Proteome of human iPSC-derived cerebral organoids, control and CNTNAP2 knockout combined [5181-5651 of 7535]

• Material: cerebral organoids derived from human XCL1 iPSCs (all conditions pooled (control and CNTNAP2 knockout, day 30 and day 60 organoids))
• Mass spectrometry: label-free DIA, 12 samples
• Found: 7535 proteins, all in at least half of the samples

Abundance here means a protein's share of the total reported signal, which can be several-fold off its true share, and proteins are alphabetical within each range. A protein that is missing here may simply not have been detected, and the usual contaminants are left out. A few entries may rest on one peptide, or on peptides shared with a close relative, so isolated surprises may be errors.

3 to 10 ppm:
ABCB10 (ATP-binding cassette sub-family B member 10, mitochondrial); ACAP2 (Arf-GAP with coiled-coil, ANK repeat and PH domain-containing protein 2); ACOX3 (Peroxisomal acyl-coenzyme A oxidase 3); ACSL1 (Long-chain-fatty-acid--CoA ligase 1); ACTR6 (Actin-related protein 6); ACVR2A (Activin receptor type-2A); ADAM17 (Disintegrin and metalloproteinase domain-containing protein 17); ADCYAP1R1 (Pituitary adenylate cyclase-activating polypeptide type I receptor); ADPRHL1 (Inactive ADP-ribosyltransferase ARH2); AFF4 (AF4/FMR2 family member 4); AGPAT3 (1-acyl-sn-glycerol-3-phosphate acyltransferase gamma); ALDH1L2 (Mitochondrial 10-formyltetrahydrofolate dehydrogenase); ALG12 (Dol-P-Man:Man(7)GlcNAc(2)-PP-Dol alpha-1,6-mannosyltransferase); ALOX15B (Polyunsaturated fatty acid lipoxygenase ALOX15B); ALPL (Alkaline phosphatase, tissue-nonspecific isozyme); AMBRA1 (Activating molecule in BECN1-regulated autophagy protein 1); AMOTL2 (Angiomotin-like protein 2); ANAPC1 (Anaphase-promoting complex subunit 1); ANAPC7 (Anaphase-promoting complex subunit 7); ANGPTL2 (Angiopoietin-related protein 2); ANKRD45 (Ankyrin repeat domain-containing protein 45); ARHGAP28 (Rho GTPase-activating protein 28); ARHGDIB (Rho GDP-dissociation inhibitor 2); ARHGEF17 (Rho guanine nucleotide exchange factor 17); ARHGEF9 (Rho guanine nucleotide exchange factor 9).
ARMH3 (Armadillo-like helical domain-containing protein 3); ASAP2 (Arf-GAP with SH3 domain, ANK repeat and PH domain-containing protein 2); ASCC2 (Activating signal cointegrator 1 complex subunit 2); ASDURF (ASNSD1 upstream open reading frame protein); ASF1B (Histone chaperone ASF1B); ATP2B2 (Plasma membrane calcium-transporting ATPase 2); ATPAF1 (ATP synthase mitochondrial F1 complex assembly factor 1); AUP1 (Lipid droplet-regulating VLDL assembly factor AUP1); BCL9 (B-cell CLL/lymphoma 9 protein); BIRC2 (Baculoviral IAP repeat-containing protein 2); BRPF1 (Peregrin); C12orf29; C18orf25; C19orf54; C1orf174 (UPF0688 protein C1orf174); C1orf50 (Uncharacterized protein C1orf50); CADM2 (Cell adhesion molecule 2); CAMKK2 (Calcium/calmodulin-dependent protein kinase kinase 2); CAMSAP2 (Calmodulin-regulated spectrin-associated protein 2); CAVIN1 (Caveolae-associated protein 1); CCDC43 (Coiled-coil domain-containing protein 43); CCDC71L (Coiled-coil domain-containing protein 71L); CCDC86 (Coiled-coil domain-containing protein 86); CCND2 (G1/S-specific cyclin-D2); CCNT1 (Cyclin-T1).
CCNYL1 (Cyclin-Y-like protein 1); CCP110 (Centriolar coiled-coil protein of 110 kDa); CCSER1 (Serine-rich coiled-coil domain-containing protein 1); CDC37L1 (Hsp90 co-chaperone Cdc37-like 1); CDCA4 (Cell division cycle-associated protein 4); CDH13 (Cadherin-13); CDK11A (Cyclin-dependent kinase 11A); CDK17 (Cyclin-dependent kinase 17); CDON (Cell adhesion molecule-related/down-regulated by oncogenes); CECR2 (Chromatin remodeling regulator CECR2); CEP43 (Centrosomal protein 43); CES2 (Cocaine esterase); CFAP97 (Cilia- and flagella-associated protein 97); CHAF1A (Chromatin assembly factor 1 subunit A); CHEK1 (Serine/threonine-protein kinase Chk1); CHM (Rab proteins geranylgeranyltransferase component A 1); CHRAC1 (Chromatin accessibility complex protein 1); CHSY1 (Chondroitin sulfate synthase 1); CLASRP (CLK4-associating serine/arginine rich protein); CLCA1 (Calcium-activated chloride channel regulator 1); CLIC6 (Chloride intracellular channel protein 6); CLP1 (Polyribonucleotide 5'-hydroxyl-kinase Clp1); CMTM4 (CKLF-like MARVEL transmembrane domain-containing protein 4); CNNM2 (Metal transporter CNNM2); CNNM3 (Metal transporter CNNM3).
CNOT4 (CCR4-NOT transcription complex subunit 4); CNOT8 (CCR4-NOT transcription complex subunit 8); COA7 (Cytochrome c oxidase assembly factor 7); COMMD3 (COMM domain-containing protein 3); COMMD5 (COMM domain-containing protein 5); CPZ (Carboxypeptidase Z); CRLF3 (Cytokine receptor-like factor 3); CSNK1D (Casein kinase I isoform delta); CUEDC1 (CUE domain-containing protein 1); CUEDC2 (CUE domain-containing protein 2); CUSTOS (Protein CUSTOS); CYBRD1 (Plasma membrane ascorbate-dependent reductase CYBRD1); CYGB (Cytoglobin); DARS2 (Aspartate--tRNA ligase, mitochondrial); DECR2 (Peroxisomal 2,4-dienoyl-CoA reductase [(3E)-enoyl-CoA-producing]); DENND1A (DENN domain-containing protein 1A); DENND4B (DENN domain-containing protein 4B); DENND4C (DENN domain-containing protein 4C); DHODH (Dihydroorotate dehydrogenase (quinone), mitochondrial); DHRS13 (Dehydrogenase/reductase SDR family member 13); DHX32 (Putative pre-mRNA-splicing factor ATP-dependent RNA helicase DHX32); DHX40 (Probable ATP-dependent RNA helicase DHX40); DIMT1 (Dimethyladenosine transferase); DIP2A (Disco-interacting protein 2 homolog A); DLG4 (Disks large homolog 4).
DNAJC6 (Auxilin); DOCK3 (Dedicator of cytokinesis protein 3); DPAGT1 (UDP-N-acetylglucosamine--dolichyl-phosphate N-acetylglucosaminephosphotransferase); DTNA (Dystrobrevin alpha); DUS1L (tRNA-dihydrouridine(16/17) synthase [NAD(P)(+)]-like); DUS2 (tRNA-dihydrouridine(20) synthase [NAD(P)+]-like); DUSP12 (Dual specificity protein phosphatase 12); DUSP23 (Dual specificity protein phosphatase 23); DYSF (Dysferlin); EAPP (E2F-associated phosphoprotein); EEF1AKNMT; EFS (Embryonal Fyn-associated substrate); EGFL7 (Epidermal growth factor-like protein 7); ENY2 (Transcription and mRNA export factor ENY2); EPHB1 (Ephrin type-B receptor 1); EPS8 (Epidermal growth factor receptor kinase substrate 8); ERBB4 (Receptor tyrosine-protein kinase erbB-4); ERF (ETS domain-containing transcription factor ERF); ESF1 (ESF1 homolog); EVI5L (EVI5-like protein); EXOC6 (Exocyst complex component 6); F11R (Junctional adhesion molecule A); FABP1 (Fatty acid-binding protein, liver); FAM168A (Protein FAM168A); FAM210A (Protein FAM210A).
FAM76B (Protein FAM76B); FAM8A1 (Protein FAM8A1); FAR1 (Fatty acyl-CoA reductase 1); FBLN2 (Fibulin-2); FBXO21 (F-box only protein 21); FBXO42 (F-box only protein 42); FBXO45 (F-box/SPRY domain-containing protein 1); FCHSD2 (F-BAR and double SH3 domains protein 2); FER (Tyrosine-protein kinase Fer); FGF2 (Fibroblast growth factor 2); FHOD1 (FH1/FH2 domain-containing protein 1); FILIP1L (Filamin A-interacting protein 1-like); FSTL1 (Follistatin-related protein 1); FUT11 (GDP-fucose protein O-fucosyltransferase 4); GALE (UDP-glucose 4-epimerase); GAS1 (Growth arrest-specific protein 1); GCSH (Glycine cleavage system H protein, mitochondrial); GDAP2 (Ganglioside-induced differentiation-associated protein 2); GDE1 (Glycerophosphodiester phosphodiesterase 1); GFRA2 (GDNF family receptor alpha-2); GGCX (Vitamin K-dependent gamma-carboxylase); GINS3 (DNA replication complex GINS protein PSF3); GLA (Alpha-galactosidase A); GLT8D1 (Glycosyltransferase 8 domain-containing protein 1); GLTP (Glycolipid transfer protein).
GNG7 (Guanine nucleotide-binding protein G(I)/G(S)/G(O) subunit gamma-7); GNL2 (Nucleolar GTP-binding protein 2); GNL3L (Guanine nucleotide-binding protein-like 3-like protein); GNPAT (Dihydroxyacetone phosphate acyltransferase); GOLPH3L (Golgi phosphoprotein 3-like); GPAT4 (Glycerol-3-phosphate acyltransferase 4); GPRASP2 (G-protein coupled receptor-associated sorting protein 2); GPRC5C (G-protein coupled receptor family C group 5 member C); GPS2 (G protein pathway suppressor 2); GRAMD1A (Protein Aster-A); GRIK3 (Glutamate receptor ionotropic, kainate 3); GTF2A1 (Transcription initiation factor IIA subunit 1); GUCY1A2 (Guanylate cyclase soluble subunit alpha-2); HACD2 (Very-long-chain (3R)-3-hydroxyacyl-CoA dehydratase 2); HACL1 (2-hydroxyacyl-CoA lyase 1); HAUS2 (HAUS augmin-like complex subunit 2); HAX1 (HCLS1-associated protein X-1); HDAC4 (Histone deacetylase 4); HDAC8 (Histone deacetylase 8); HEATR5A (HEAT repeat-containing protein 5A); HECA (Headcase protein homolog); HERC1 (Probable E3 ubiquitin-protein ligase HERC1); HIRA (Protein HIRA); HMBOX1 (Homeobox-containing protein 1); HMGCR (3-hydroxy-3-methylglutaryl-coenzyme A reductase).
HMGXB4 (HMG domain-containing protein 4); HNMT (Histamine N-methyltransferase); HOMER3 (Homer protein homolog 3); HYI (Putative hydroxypyruvate isomerase); IFITM3 (Interferon-induced transmembrane protein 3); IFT22 (Intraflagellar transport protein 22 homolog); IGSF21 (Immunoglobulin superfamily member 21); IL6ST (Interleukin-6 receptor subunit beta); INPP5A (Inositol polyphosphate-5-phosphatase A); INTS14 (Integrator complex subunit 14); INTS8 (Integrator complex subunit 8); JADE1 (Protein Jade-1); JADE3 (Protein Jade-3); KANK2 (KN motif and ankyrin repeat domain-containing protein 2); KANK4 (KN motif and ankyrin repeat domain-containing protein 4); KCND2 (A-type voltage-gated potassium channel KCND2); KDM2B (Lysine-specific demethylase 2B); KDM4A (Lysine-specific demethylase 4A); KIF13B (Kinesin-like protein KIF13B); KIF1B (Kinesin-like protein KIF1B); KIT (Mast/stem cell growth factor receptor Kit); KLF12 (Krueppel-like factor 12); KSR1 (Kinase suppressor of Ras 1); LDB3 (LIM domain-binding protein 3); LDOC1 (Protein LDOC1).
LIN9 (Protein lin-9 homolog); LOXL3 (Lysyl oxidase homolog 3); LPCAT4 (Lysophospholipid acyltransferase LPCAT4); LPL (Lipoprotein lipase); LRATD2 (Protein LRATD2); LRCH4 (Leucine-rich repeat and calponin homology domain-containing protein 4); LRP2 (Low-density lipoprotein receptor-related protein 2); LRP8 (Low-density lipoprotein receptor-related protein 8); LRRC8A (Volume-regulated anion channel subunit LRRC8A); LUZP1 (Leucine zipper protein 1); MAEA (E3 ubiquitin-protein transferase MAEA); MAN1B1 (Endoplasmic reticulum mannosyl-oligosaccharide 1,2-alpha-mannosidase); MAN2B2 (Epididymis-specific alpha-mannosidase); MAP4K3 (Mitogen-activated protein kinase kinase kinase kinase 3); MAPK9 (Mitogen-activated protein kinase 9); MCM3AP (Germinal-center associated nuclear protein); MED11 (Mediator of RNA polymerase II transcription subunit 11); MFAP2 (Microfibrillar-associated protein 2); MGAT1 (Alpha-1,3-mannosyl-glycoprotein 2-beta-N-acetylglucosaminyltransferase); MGRN1 (E3 ubiquitin-protein ligase MGRN1); MICU1 (Calcium uptake protein 1, mitochondrial); MICU2 (Calcium uptake protein 2, mitochondrial); MIS12 (Protein MIS12 homolog); MLLT1 (Protein ENL); MRM3 (rRNA methyltransferase 3, mitochondrial).
MRPL27 (Large ribosomal subunit protein bL27m); MRPL30 (Large ribosomal subunit protein uL30m); MRPL33 (Large ribosomal subunit protein bL33m); MRPS11 (Small ribosomal subunit protein uS11m); MRPS18A (Large ribosomal subunit protein mL66); MRPS2 (Small ribosomal subunit protein uS2m); MRPS24 (Small ribosomal subunit protein uS3m); MRPS31 (Small ribosomal subunit protein mS31); MSRA (Mitochondrial peptide methionine sulfoxide reductase); MTMR14 (Phosphatidylinositol-3,5-bisphosphate 3-phosphatase MTMR14); MTTP (Microsomal triglyceride transfer protein large subunit); MTX3 (Metaxin-3); MYLK (Myosin light chain kinase, smooth muscle); MYO1E (Unconventional myosin-Ie); MYT1 (Myelin transcription factor 1); NAA40 (N-alpha-acetyltransferase 40); NAALAD2 (N-acetylated-alpha-linked acidic dipeptidase 2); NADSYN1 (Glutamine-dependent NAD(+) synthetase); NARF (Nuclear prelamin A recognition factor); NCKIPSD (NCK-interacting protein with SH3 domain); NCOA1 (Nuclear receptor coactivator 1); NCOA2 (Nuclear receptor coactivator 2); NDC80 (Kinetochore protein NDC80 homolog); NDE1 (Nuclear distribution protein nudE homolog 1); NDOR1 (NADPH-dependent diflavin oxidoreductase 1).
NEBL (Nebulette); NEK6 (Serine/threonine-protein kinase Nek6); NEXN (Nexilin); NFKB1 (Nuclear factor NF-kappa-B p105 subunit); NFKBIB (NF-kappa-B inhibitor beta); NFU1 (NFU1 iron-sulfur cluster scaffold homolog, mitochondrial); NHEJ1 (Non-homologous end-joining factor 1); NHSL1 (NHS-like protein 1); NKTR (NK-tumor recognition protein); NME6 (Nucleoside diphosphate kinase 6); NOL10 (Nucleolar protein 10); NOL8 (Nucleolar protein 8); NOP53 (Ribosome biogenesis protein NOP53); NOS1AP (Carboxyl-terminal PDZ ligand of neuronal nitric oxide synthase protein); NPNT (Nephronectin); NR2F1 (COUP transcription factor 1); NS; NSMCE3 (Non-structural maintenance of chromosomes element 3 homolog); NT5C3B (7-methylguanosine phosphate-specific 5'-nucleotidase); NUB1 (NEDD8 ultimate buster 1); NUDT19 (Acyl-coenzyme A diphosphatase NUDT19); OLFM1 (Noelin); OLFML2A (Olfactomedin-like protein 2A); OLFML2B (Olfactomedin-like protein 2B); OPA3 (Optic atrophy 3 protein).
ORC4 (Origin recognition complex subunit 4); P2RX3 (P2X purinoceptor 3); P3H4 (Endoplasmic reticulum protein SC65); PABIR2 (PABIR family member 2); PAIP2 (Polyadenylate-binding protein-interacting protein 2); PAK5 (Serine/threonine-protein kinase PAK 5); PAWR (PRKC apoptosis WT1 regulator protein); PBLD (Phenazine biosynthesis-like domain-containing protein); PCF11 (Pre-mRNA cleavage complex 2 protein Pcf11); PCGF2 (Polycomb group RING finger protein 2); PCSK1N (ProSAAS); PDE12 (2',5'-phosphodiesterase 12); PDE1A (Dual specificity calcium/calmodulin-dependent 3',5'-cyclic nucleotide phosphodiesterase 1A); PDE5A (cGMP-specific 3',5'-cyclic phosphodiesterase); PDGFC (Platelet-derived growth factor C); PDPK1 (3-phosphoinositide-dependent protein kinase 1); PEAK1 (Inactive tyrosine-protein kinase PEAK1); PEX14 (Peroxisomal membrane protein PEX14); PGPEP1 (Pyroglutamyl-peptidase 1); PGS1 (CDP-diacylglycerol--glycerol-3-phosphate 3-phosphatidyltransferase, mitochondrial); PHYHD1 (Phytanoyl-CoA dioxygenase domain-containing protein 1); PI4K2A (Phosphatidylinositol 4-kinase type 2-alpha); PIP4K2C (Phosphatidylinositol 5-phosphate 4-kinase type-2 gamma); PITPNC1 (Cytoplasmic phosphatidylinositol transfer protein 1); PLP1 (Myelin proteolipid protein).
PLPPR3 (Phospholipid phosphatase-related protein type 3); PMF1 (Polyamine-modulated factor 1); PNKD (Probable thioesterase PNKD); POLA1 (DNA polymerase alpha catalytic subunit); POLG (DNA polymerase subunit gamma-1); POLI (DNA polymerase iota); POLR3B (DNA-directed RNA polymerase III subunit RPC2); POLR3C (DNA-directed RNA polymerase III subunit RPC3); POM121 (Nuclear envelope pore membrane protein POM 121); POMK (Protein O-mannose kinase); POP4 (Ribonuclease P protein subunit p29); POU2F1 (POU domain, class 2, transcription factor 1); PPP1R12C (Protein phosphatase 1 regulatory subunit 12C); PPP2R5A (Serine/threonine-protein phosphatase 2A 56 kDa regulatory subunit alpha isoform); PRDM2 (PR domain zinc finger protein 2); PRIM1 (DNA primase small subunit); PRKRIP1 (PRKR-interacting protein 1); PRPF18 (Pre-mRNA-splicing factor 18); PRR3 (Proline-rich protein 3); PRSS56 (Serine protease 56); PSD3 (PH and SEC7 domain-containing protein 3); PTPMT1 (Phosphatidylglycerophosphatase and protein-tyrosine phosphatase 1); PTPN6 (Tyrosine-protein phosphatase non-receptor type 6); PTPRG (Receptor-type tyrosine-protein phosphatase gamma); PTS (6-pyruvoyl tetrahydrobiopterin synthase).
PWWP3A (PWWP domain-containing DNA repair factor 3A); PXMP2 (Peroxisomal membrane protein 2); RAB11A (Ras-related protein Rab-11A); RAB30 (Ras-related protein Rab-30); RABEPK (Rab9 effector protein with kelch motifs); RAD54L2 (Helicase ARIP4); RAF1 (RAF proto-oncogene serine/threonine-protein kinase); RALBP1 (RalA-binding protein 1); RANBP10 (Ran-binding protein 10); RANGRF (Ran guanine nucleotide release factor); RAP1GAP (Rap1 GTPase-activating protein 1); RAP2C (Ras-related protein Rap-2c); RARS2 (Probable arginine--tRNA ligase, mitochondrial); RASA2 (Ras GTPase-activating protein 2); RASAL2 (Ras GTPase-activating protein nGAP); RB1CC1 (RB1-inducible coiled-coil protein 1); RBM19 (Probable RNA-binding protein 19); RC3H2 (Roquin-2); RERE (Arginine-glutamic acid dipeptide repeats protein); RFLNB (Refilin-B); RFTN1 (Raftlin); RFX1 (MHC class II regulatory factor RFX1); RFX4 (Transcription factor RFX4); RFX5 (DNA-binding protein RFX5); RILPL1 (RILP-like protein 1).
RIOK1 (Serine/threonine-protein kinase RIO1); RNASEH2B (Ribonuclease H2 subunit B); RNF146 (E3 ubiquitin-protein ligase RNF146); RNF170 (E3 ubiquitin-protein ligase RNF170); RNF213 (E3 ubiquitin-protein ligase RNF213); RNF25 (E3 ubiquitin-protein ligase RNF25); RPAP2 (Putative RNA polymerase II subunit B1 CTD phosphatase RPAP2); RPS19BP1 (Active regulator of SIRT1); RRAGA (Ras-related GTP-binding protein A); RRAS (Ras-related protein R-Ras); RTN4IP1 (NAD(P)H oxidoreductase RTN4IP1, mitochondrial); RTN4RL2 (Reticulon-4 receptor-like 2); RYR1 (Ryanodine receptor 1); SAAL1 (Protein SAAL1); SACS (Sacsin); SALL1 (Sal-like protein 1); SALL2 (Sal-like protein 2); SCAF11 (Protein SCAF11); SCAPER (S phase cyclin A-associated protein in the endoplasmic reticulum); SCG2 (Secretogranin-2); SCML2 (Sex comb on midleg-like protein 2); SCO2 (Protein SCO2 homolog, mitochondrial); SDF4 (45 kDa calcium-binding protein); SEC11C (Signal peptidase complex catalytic subunit SEC11C); SERPINI1 (Neuroserpin).
SESN3 (Sestrin-3); SFSWAP (Splicing factor, suppressor of white-apricot homolog); SH3GL3 (Endophilin-A3); SH3RF1 (E3 ubiquitin-protein ligase SH3RF1); SHC1 (SHC-transforming protein 1); SIPA1 (Signal-induced proliferation-associated protein 1); SIPA1L2 (Signal-induced proliferation-associated 1-like protein 2); SLAIN1 (SLAIN motif-containing protein 1); SLC12A4 (Solute carrier family 12 member 4); SLC32A1 (Vesicular inhibitory amino acid transporter); SLC35A4; SLC6A8 (Sodium- and chloride-dependent creatine transporter 1); SMC6 (Structural maintenance of chromosomes protein 6); SMG6 (Telomerase-binding protein EST1A); SNIP1 (Smad nuclear-interacting protein 1); SOX5 (Transcription factor SOX-5); SPATA33 (Spermatogenesis-associated protein 33); SPECC1L (Cytospin-A); SPIRE1 (Protein spire homolog 1); SPOCK2 (Testican-2); SPPL2B (Signal peptide peptidase-like 2B); SRGAP1 (SLIT-ROBO Rho GTPase-activating protein 1); SSBP4 (Single-stranded DNA-binding protein 4); ST3GAL2 (CMP-N-acetylneuraminate-beta-galactosamide-alpha-2,3-sialyltransferase 2); STK33 (Serine/threonine-protein kinase 33).
STK38L (Serine/threonine-protein kinase 38-like); STMN4 (Stathmin-4); SUFU (Suppressor of fused homolog); SUMO3 (Small ubiquitin-related modifier 3); SUOX (Sulfite oxidase, mitochondrial); SVIP (Small VCP/p97-interacting protein); SYT11 (Synaptotagmin-11); SYT7 (Synaptotagmin-7); SYTL4 (Synaptotagmin-like protein 4); TACC3 (Transforming acidic coiled-coil-containing protein 3); TAF6 (Transcription initiation factor TFIID subunit 6); TAOK2 (Serine/threonine-protein kinase TAO2); TAPT1 (Transmembrane anterior posterior transformation protein 1 homolog); TBC1D1 (TBC1 domain family member 1); TBL1X (F-box-like/WD repeat-containing protein TBL1X); TECPR1 (Tectonin beta-propeller repeat-containing protein 1); TELO2 (Telomere length regulation protein TEL2 homolog); THSD4 (Thrombospondin type-1 domain-containing protein 4); TIMM9 (Mitochondrial import inner membrane translocase subunit Tim9); TIMP2 (Metalloproteinase inhibitor 2); TMBIM6 (Bax inhibitor 1); TMEM222 (Transmembrane protein 222); TMTC4 (Protein O-mannosyl-transferase TMTC4); TOE1 (Target of EGR1 protein 1); TP53BP2 (Apoptosis-stimulating of p53 protein 2).
TRIM65 (E3 ubiquitin-protein ligase TRIM65); TSC1 (Hamartin); TSEN34 (tRNA-splicing endonuclease subunit Sen34); TSEN54 (tRNA-splicing endonuclease subunit Sen54); TSPAN15 (Tetraspanin-15); TTC21B (Tetratricopeptide repeat protein 21B); TTC7B (Tetratricopeptide repeat protein 7B); TUB (Tubby protein homolog); TUBGCP6 (Gamma-tubulin complex component 6); TUT1 (Speckle targeted PIP5K1A-regulated poly(A) polymerase); TUT7 (Terminal uridylyltransferase 7); TXNIP (Thioredoxin-interacting protein); TXNRD2 (Thioredoxin reductase 2, mitochondrial); UACA (Uveal autoantigen with coiled-coil domains and ankyrin repeats); UBE3C (Ubiquitin-protein ligase E3C); UQCC1 (Ubiquinol-cytochrome c reductase complex assembly factor 1); USP13 (Ubiquitin carboxyl-terminal hydrolase 13); USP22 (Ubiquitin carboxyl-terminal hydrolase 22); USP30 (Ubiquitin carboxyl-terminal hydrolase 30); USP32 (Ubiquitin carboxyl-terminal hydrolase 32); USP4 (Ubiquitin carboxyl-terminal hydrolase 4); UTP11 (Probable U3 small nucleolar RNA-associated protein 11); UTP20 (Small subunit processome component 20 homolog); VIL1 (Villin-1); VPS26C (Vacuolar protein sorting-associated protein 26C).
VPS41 (Vacuolar protein sorting-associated protein 41 homolog); WDFY3 (WD repeat and FYVE domain-containing protein 3); WDR6 (tRNA (34-2'-O)-methyltransferase regulator WDR6); WDR81 (WD repeat-containing protein 81); WIPF3 (WAS/WASL-interacting protein family member 3); WSCD1 (Sialate:O-sulfotransferase 1); YIPF3 (Protein YIPF3); ZC3HC1 (Zinc finger C3HC-type protein 1); ZDHHC5 (Palmitoyltransferase ZDHHC5); ZFHX3 (Zinc finger homeobox protein 3); ZFHX4 (Zinc finger homeobox protein 4); ZFYVE1 (Zinc finger FYVE domain-containing protein 1); ZNF268 (Zinc finger protein 268); ZNF384 (Zinc finger protein 384); ZNF592 (Zinc finger protein 592); ZNF629 (Zinc finger protein 629); ZNF687 (Zinc finger protein 687); ZNF740 (Zinc finger protein 740); ZNF830 (Zinc finger protein 830); ZNRD2 (Protein ZNRD2); ZZEF1 (Zinc finger ZZ-type and EF-hand domain-containing protein 1).